== Proteins of Streptococcus pyogenes extracellular vesicles isolated by ultracentrifugation [1-216 of 650] ==

Group A Streptococcus (Streptococcus pyogenes) was grown in Todd Hewitt broth, and membrane vesicles released into the filtered culture supernatant were pelleted by ultracentrifugation. Gram-positive bacteria shed such vesicles from the cytoplasmic membrane through the cell wall. In this study the vesicles carry lipoteichoic acid on their surface and activate TLR2 and the caspase-4/-5 alternative inflammasome in human monocytes.

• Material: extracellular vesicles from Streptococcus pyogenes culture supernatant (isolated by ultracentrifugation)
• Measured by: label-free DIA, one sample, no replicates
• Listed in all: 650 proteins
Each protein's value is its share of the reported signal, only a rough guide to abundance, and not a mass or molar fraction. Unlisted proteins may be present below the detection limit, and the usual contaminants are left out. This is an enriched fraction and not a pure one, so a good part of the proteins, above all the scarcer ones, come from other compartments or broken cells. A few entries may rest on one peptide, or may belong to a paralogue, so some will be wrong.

1. eno, Enolase [P69949]  10%
2. SPy_1228, Lipoprotein [Q99ZH4]  3.6%
3. pepC, Aminopeptidase [Q99YL0]  2.3%
4. SPy_2033, ABC transporter [Q99XU1]  2.1%
5. rplA, Large ribosomal subunit protein uL1 [P66097]  1.6%
6. rpsB, Small ribosomal subunit protein uS2 [P68901]  1.6%
7. acoC, Dihydrolipoamide acetyltransferase component of pyruvate dehydrogenase complex [Q99ZX6]  1.6%
8. acoL, Dihydrolipoyl dehydrogenase [Q99ZX5]  1.4%
9. mtsA, Iron ABC transporter substrate-binding lipoprotein MtsA [P0A4G4]  1.3%
10. rplS, Large ribosomal subunit protein bL19 [P66084]  1.3%
11. fus, Elongation factor G [P69946]  1.2%
12. SPy_0802, LysM domain-containing protein [Q9A0F1]  1.1%
13. groEL, Chaperonin GroEL [P69883]  1.1%
14. ldh, L-lactate dehydrogenase [P65259]  1.1%
15. rpsE, Small ribosomal subunit protein uS5 [P66583]  0.95%
16. SPy_1564, Cytoplasmic protein [Q99YS5]  0.84%
17. SPy_0919, DUF3042 domain-containing protein [Q9A060]  0.77%
18. sepF, Cell division protein SepF [Q48XR0]  0.76%
19. rplE, Large ribosomal subunit protein uL5 [Q9A1W2]  0.73%
20. rpoB, DNA-directed RNA polymerase subunit beta [Q9A1U1]  0.72%
21. rplP, Large ribosomal subunit protein uL16 [Q9A1W7]  0.68%
22. prsA2, Foldase protein PrsA 2 [P60812]  0.68%
23. rpsO, Small ribosomal subunit protein uS15 [Q99XZ0]  0.66%
24. ffh, Signal recognition particle protein [Q99ZK1]  0.63%
25. SPy_0163, ABC transporter (Lipoprotein) [Q9A1P7]  0.62%
26. rpsJ, Small ribosomal subunit protein uS10 [P66341]  0.61%
27. rplM, Large ribosomal subunit protein uL13 [Q99Y07]  0.61%
28. dppA, Surface lipoprotein [Q99XV9]  0.59%
29. rpsD, Small ribosomal subunit protein uS4 [P66567]  0.58%
30. SPy_1315, ABC transmembrane type-1 domain-containing protein [Q99ZA4]  0.55%
31. manM, Mannose-specific phosphotransferase system component IIC [Q99YE5]  0.54%
32. rplW, Large ribosomal subunit protein uL23 [Q9A1X2]  0.5%
33. SPy_1686, PepSY domain-containing protein [Q99YI6]  0.49%
34. lppC, Acid phosphatase [Q99Y38]  0.46%
35. rpsC, Small ribosomal subunit protein uS3 [P66555]  0.46%
36. rpoC, DNA-directed RNA polymerase subunit beta' [P0C0E0]  0.43%
37. rpoA, DNA-directed RNA polymerase subunit alpha [P66710]  0.43%
38. spi, Signal peptidase I [Q99Y69]  0.43%
39. yidC2, Membrane protein insertase YidC 2 [Q9A1C3]  0.39%
40. prsA1, Foldase protein PrsA 1 [P60811]  0.38%
41. rplD, Large ribosomal subunit protein uL4 [P0C0D6]  0.38%
42. SPy_1294, Maltose/maltodextrin-binding protein [Q99ZC0]  0.36%
43. rpsH, Small ribosomal subunit protein uS8 [P66634]  0.36%
44. folB, Dihydroneopterin aldolase [P0C0G5]  0.35%
45. rplJ, Large ribosomal subunit protein uL10 [P68900]  0.32%
46. rpsM, Small ribosomal subunit protein uS13 [P66394]  0.32%
47. glnA, Glutamine synthetase [Q99Y41]  0.31%
48. manN, Mannose-specific phosphotransferase system component IID [Q99YE4]  0.31%
49. SPy_0136, Uncharacterized protein [Q9A1R6]  0.29%
50. SPy_0317, Solute-binding protein family 3/N-terminal domain-containing protein [Q9A1E5]  0.29%
51. pepA, Glutamyl-aminopeptidase [Q9A1S8]  0.28%
52. codY, Global transcriptional regulator CodY [P0A349]  0.27%
53. SPy_1094, NodB homology domain-containing protein [Q99ZT1]  0.27%
54. fabK, Trans-2-enoyl-ACP reductase II [Q99YD4]  0.27%
55. SPy_1691, Isoprenylcysteine carboxyl methyltransferase (ICMT) family protein [Q99YI2]  0.25%
56. SPy_0836, RND efflux pump membrane fusion protein barrel-sandwich domain-containing protein [Q9A0C5]  0.25%
57. lemA, Cytoplasmic membrane protein [Q9A1D6]  0.25%
58. SPy_0457, Peptidyl-prolyl cis-trans isomerase [Q9A156]  0.24%
59. SPy_1154, Sortase [Q99ZN4]  0.24%
60. fabG, 3-oxoacyl-[acyl-carrier-protein] reductase [Q99YD6]  0.24%
61. rnj, Ribonuclease J [Q99ZY2]  0.23%
62. nox, NADH oxidase [Q99ZN6]  0.23%
63. rplU, Large ribosomal subunit protein bL21 [Q9A0D6]  0.23%
64. malX, Maltodextrin-binding protein [Q99ZB1]  0.22%
65. pfl, Formate acetyltransferase [Q99Y65]  0.22%
66. mltG, Endolytic murein transglycosylase [Q9A1C5]  0.22%
67. dpr, Peroxide resistance protein [Q99YU7]  0.21%
68. SPy_0507, Permease [Q9A124]  0.21%
69. rpsK, Small ribosomal subunit protein uS11 [Q9A1V0]  0.2%
70. SPy_0682, Minor capsid protein, phage associated [Q9A0P3]  0.2%
71. fabD, Malonyl CoA-acyl carrier protein transacylase [Q99YD5]  0.19%
72. atpD, ATP synthase subunit beta [Q9A0I7]  0.19%
73. plsX, Phosphate acyltransferase [P65742]  0.19%
74. SPy_0583, Phage shock protein PspC N-terminal domain-containing protein [Q9A0W6]  0.18%
75. alaS, Alanine--tRNA ligase [Q99Z57]  0.18%
76. glmS, Glutamine--fructose-6-phosphate aminotransferase [isomerizing] [Q99ZD3]  0.17%
77. SPy_2032, ATP-binding cassette transporter-like protein [Q99XU2]  0.17%
78. sipC, Signal peptidase I [Q99ZD2]  0.17%
79. acoB, Pyruvate dehydrogenase E1 component subunit beta [Q99ZX7]  0.17%
80. ftsZ, Cell division protein FtsZ [Q99YV7]  0.17%
81. atpA, ATP synthase subunit alpha [Q9A0I9]  0.17%
82. uppS, Isoprenyl transferase [Q99XY1]  0.16%
83. rplB, Large ribosomal subunit protein uL2 [P60434]  0.16%
84. rpsG, Small ribosomal subunit protein uS7 [P66619]  0.16%
85. pacL, Calcium-transporting ATPase [Q9A0T9]  0.15%
86. gpsA, Glycerol-3-phosphate dehydrogenase [NAD(P)+] [P68887]  0.15%
87. purR, Pur operon repressor [Q9A1H4]  0.15%
88. SPy_1733, Transcription regulator [Q99YF1]  0.15%
89. SPy_1625, non-specific serine/threonine protein kinase [Q99YN0]  0.15%
90. SPy_0019, Secreted protein [Q9A1Z8]  0.14%
91. SPy_1316, ABC transporter (ATP-binding protein) [Q99ZA3]  0.14%
92. SPy_2197, DUF4115 domain-containing protein [Q99XH9]  0.14%
93. hasA, Hyaluronan synthase [P0C0H1]  0.14%
94. nrdD, Anaerobic ribonucleoside-triphosphate reductase [Q99XP7]  0.14%
95. pbp1A, peptidoglycan glycosyltransferase [Q99YL1]  0.13%
96. hasC1, UTP--glucose-1-phosphate uridylyltransferase 1 [P0C0I9]  0.13%
97. SPy_1789, Permease [Q99YA7]  0.13%
98. cpsFQ, dTDP-glucose 4,6-dehydratase [Q9A045]  0.13%
99. htrA, Serine protease [Q99XG9]  0.12%
100. rpsI, Small ribosomal subunit protein uS9 [P66648]  0.12%
101. SPy_1274, Amino acid ABC transporter, periplasmic amino acid-binding protein [Q99ZD7]  0.12%
102. ftsH, ATP-dependent zinc metalloprotease FtsH [Q9A200]  0.12%
103. rplT, Large ribosomal subunit protein bL20 [P66114]  0.12%
104. manL, PTS system mannose-specific EIIAB component [Q99YE6]  0.12%
105. pgsA, CDP-diacylglycerol--glycerol-3-phosphate 3-phosphatidyltransferase [Q99XI0]  0.12%
106. SPy_1963, Putative zinc metalloprotease SPy_1963/M5005_Spy1674 [Q99XY3]  0.12%
107. SPy_1697, Lipoprotein [Q99YH8]  0.11%
108. ccpA, Catabolite control protein A [Q9A118]  0.11%
109. topA, DNA topoisomerase 1 [Q99ZM4]  0.11%
110. SPy_1033, lipoate--protein ligase [Q99ZX3]  0.11%
111. rpsL, Small ribosomal subunit protein uS12 [P66376]  0.11%
112. SPy_1536, Endopeptidase La [Q99YU2]  0.11%
113. aspS, Aspartate--tRNA ligase [Q99XL0]  0.11%
114. SPy_1161, Ribosome biogenesis GTPase A [Q99ZM7]  0.1%
115. rlmH, Ribosomal RNA large subunit methyltransferase H [Q99XH0]  0.098%
116. secA, Protein translocase subunit SecA [Q99Y96]  0.098%
117. glmU, Bifunctional protein GlmU [Q9A163]  0.096%
118. nupC, Nucleoside transporter [Q99Y50]  0.093%
119. SPy_1308, Esterase [Q99ZB0]  0.091%
120. secY, Protein translocase subunit SecY [Q9A1V4]  0.09%
121. hisS, Histidine--tRNA ligase [Q99XK9]  0.09%
122. SPy_1653, Nicotinate phosphoribosyltransferase [Q99YK8]  0.089%
123. rpsU, Small ribosomal subunit protein bS21 [P66526]  0.088%
124. ackA, Acetate kinase [P63415]  0.088%
125. rpmB, Large ribosomal subunit protein bL28 [P66157]  0.087%
126. metK, S-adenosylmethionine synthase [Q99Z77]  0.086%
127. oppB, Oligopeptidepermease [Q9A1F9]  0.086%
128. SPy_1565, CRISPR-associated protein, Csd1 family [Q99YS4]  0.086%
129. acoA, Acetoin dehydrogenase (TPP-dependent) alpha chain [Q99ZX8]  0.086%
130. rpmJ, Large ribosomal subunit protein bL36 [P66303]  0.086%
131. glpF.2, Glycerol uptake facilitator protein [Q99Y61]  0.085%
132. atpG, ATP synthase gamma chain [Q9A0I8]  0.084%
133. recA, Protein RecA [P0C095]  0.084%
134. dltB, Teichoic acid D-alanyltransferase [Q99ZA7]  0.084%
135. cadD, Cadmium resistance protein [Q99XK6]  0.082%
136. SPy_2177, Transcriptional regulator (TetR/AcrR family) [Q99XJ5]  0.081%
137. rpsS, Small ribosomal subunit protein uS19 [P66496]  0.08%
138. SPy_1252, Serine/threonine-protein kinase MRCK beta [Q99ZF4]  0.08%
139. SPy_2065, TcaA 4th domain-containing protein [Q99XS2]  0.08%
140. rsmI, Ribosomal RNA small subunit methyltransferase I [Q9A186]  0.079%
141. SPy_1226, Sugar ABC transporter (Permease protein) [Q99ZH6]  0.079%
142. SPy_1262, Stress response regulator gls24 homolog [Q99ZE5]  0.078%
143. phaB, Enoyl CoA hydratase [Q99YD0]  0.077%
144. SPy_0516, Glucosyl transferase [Q9A116]  0.077%
145. ftsY, Signal recognition particle receptor FtsY [Q9A0X7]  0.075%
146. SPy_1370, Deacetylase [Q99Z68]  0.075%
147. rpsR, Small ribosomal subunit protein bS18 [P66475]  0.074%
148. SPy_1060, Phospotransferase system (PTS), enzyme II component D [Q99ZV1]  0.074%
149. SPy_1059, Phospotransferase system (PTS), enzyme II, component C [Q99ZV2]  0.073%
150. asnS, Asparagine--tRNA ligase [P67575]  0.073%
151. SPy_0237, Carbonic anhydrase [Q9A1K0]  0.072%
152. SPy_1698, DegV domain-containing protein SPy_1698/M5005_Spy1391 [Q99YH7]  0.072%
153. ung, Uracil-DNA glycosylase [Q9A072]  0.071%
154. SPy_0277, Glutamine-binding periplasmic protein [Q9A1H0]  0.07%
155. amyA, Cyclomaltodextrin glucanotransferase [Q99ZB3]  0.068%
156. rgpDc, ABC-transporter (ATP-binding protein)-possibly involved in cell wall localization and side chain formation of rhamnose-glucose polysaccharide [Q9A0G2]  0.068%
157. SPy_2111, DUF2079 domain-containing protein [Q99XP6]  0.066%
158. pheT, Phenylalanine--tRNA ligase beta subunit [Q9A0I0]  0.065%
159. fabH, Beta-ketoacyl-[acyl-carrier-protein] synthase III [Q99YD2]  0.065%
160. pheS, Phenylalanine--tRNA ligase alpha subunit [Q9A0I1]  0.065%
161. SPy_1493, DegV domain-containing protein SPy_1493/M5005_Spy1226 [P67372]  0.065%
162. serS, Serine--tRNA ligase [Q99YE2]  0.064%
163. SPy_1892, Serine aminopeptidase S33 domain-containing protein [Q99Y34]  0.064%
164. SPy_1157, Uncharacterized protein [Q99ZN1]  0.063%
165. queA, S-adenosylmethionine:tRNA ribosyltransferase-isomerase [Q99Z49]  0.063%
166. aroE, Shikimate dehydrogenase (NADP(+)) [P63597]  0.063%
167. ftsA, Cell division protein FtsA [Q99YV6]  0.062%
168. SPy_1264, Alkaline shock response membrane anchor protein AmaP [Q99ZE3]  0.062%
169. SPy_1211, ATP-cone domain-containing protein [Q99ZJ1]  0.061%
170. SPy_1227, Sugar ABC transporter (ATP-binding protein) [Q99ZH5]  0.061%
171. mapZ, Mid-cell-anchored protein Z [Q99YL6]  0.061%
172. SPy_1290, Lipoprotein [Q99ZC4]  0.06%
173. hprK, HPr kinase/phosphorylase [P68898]  0.06%
174. ftsX, Cell division protein FtsX [Q9A0S3]  0.059%
175. cbf, CMP-binding factor [Q9A1H5]  0.057%
176. SPy_0903, ABC transporter (Binding protein) [Q9A074]  0.056%
177. infB, Translation initiation factor IF-2 [Q99YG1]  0.055%
178. SPy_1658, Amino acid ABC transproter (Permease protein) [Q99YK4]  0.055%
179. SPy_1884, Eukaryotic hypersensitive-induced response-like protein [Q99Y37]  0.055%
180. SPy_1968, Preprotein translocase subunit YajC [Q99XY0]  0.055%
181. lysS, Lysine--tRNA ligase [Q9A0V7]  0.055%
182. SPy_2029, ABC transporter (ATP-binding protein) [Q99XU4]  0.055%
183. SPy_0130, Streptococcal pilin isopeptide linker domain-containing protein [Q9A1S0]  0.054%
184. mvaS.2, 3-hydroxy-3-methylglutaryl-coenzyme A synthase (HMG-CoA synthase) [Q9A093]  0.053%
185. mtsB, ABC transporter (ATP-binding protein) [Q7DAM8]  0.052%
186. murI, Glutamate racemase [Q9A1B7]  0.052%
187. SPy_1960, Transcriptional regulator (MarR family) [Q99XY5]  0.051%
188. clpP, ATP-dependent Clp protease proteolytic subunit [P69884]  0.05%
189. murN, Aminoacyltransferase FemA [Q9A0U5]  0.049%
190. SPy_1037, YbbR-like domain-containing protein [Q99ZW9]  0.048%
191. pstS, Phosphate-binding protein [Q99ZG1]  0.048%
192. rgpEc, Glycosyltransferase-possibly involved in cell wall localization and side chain formation of rhamnose-glucose polysaccharide [Q9A0G1]  0.048%
193. fhuD, Ferrichrome ABC transporter (Ferrichrome-binding protein) [Q9A198]  0.048%
194. gltX, Glutamate--tRNA ligase [P67023]  0.048%
195. trpS, Tryptophan--tRNA ligase [Q99XH4]  0.047%
196. lmb, Laminin adhesion [Q99XV3]  0.047%
197. clpE, ATP-dependent protease [Q99YW6]  0.047%
198. SPy_0041, Acyltransferase [Q9A1X8]  0.046%
199. ychF, Ribosome-binding ATPase YchF [Q9A207]  0.046%
200. gyrA, DNA gyrase subunit A [Q9L7Q5]  0.046%
201. gatB, Aspartyl/glutamyl-tRNA(Asn/Gln) amidotransferase subunit B [Q99YC1]  0.046%
202. SPy_1939, Secreted protein [Q99Y01]  0.045%
203. SPy_1582, Methyltransferase domain-containing protein [Q99YR0]  0.045%
204. glmM, Phosphoglucosamine mutase [Q99ZW8]  0.045%
205. der, GTPase Der [P64064]  0.044%
206. cysS, Cysteine--tRNA ligase [Q99XZ9]  0.043%
207. rpoD, RNA polymerase sigma factor SigA [Q9A0G8]  0.043%
208. SPy_1718, Esterase [Q99YG3]  0.042%
209. dfp, DNA/pantothenate metabolism flavoprotein [Q99ZI0]  0.042%
210. dppD, ATPase protein [Q99XV7]  0.041%
211. norA, Antibiotic resistance protein NorA [Q99Y60]  0.041%
212. SPy_0793, Sulfatase N-terminal domain-containing protein [Q9A0F9]  0.041%
213. SPy_1729, ABC transporter (ATP-binding protein) [Q99YF4]  0.04%
214. ezrA, Septation ring formation regulator EzrA [Q9A0K9]  0.04%
215. SPy_0508, Permease [Q9A123]  0.04%
216. dltD, Protein DltD [Q99ZA9]  0.039%

Membrane-associated proteins stand out alongside enolase: lipoproteins and substrate-binding components of ABC transporters such as MtsA and DppA, mannose phosphotransferase components, signal peptidase I, the membrane insertase YidC2 and the foldases PrsA1 and PrsA2. Many ribosomal proteins, RNA polymerase subunits and glycolytic or pyruvate dehydrogenase enzymes also rank high. Ultracentrifuge pellets can collect ribosomes and other large cytoplasmic complexes that sediment alongside true vesicles, so not every protein here is necessarily vesicle cargo.